## CTHT_0017790 (Carbonic anhydrase) in Chaetomium thermophilum [G0S2M7]

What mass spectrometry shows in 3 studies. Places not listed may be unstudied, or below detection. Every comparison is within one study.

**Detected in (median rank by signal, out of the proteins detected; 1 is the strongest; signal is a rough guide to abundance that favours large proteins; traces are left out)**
cultured cells [no. 1100 of 5000 (1 study)]
mycelium [no. 1400 of 3700 (1 study)]

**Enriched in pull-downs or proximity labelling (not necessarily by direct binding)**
Naa15 pull-down vs untagged wild-type control, in IgG-Sepharose TAP pull-outs from mycelium of Chaetomium thermophilum: 2.1x (n=3)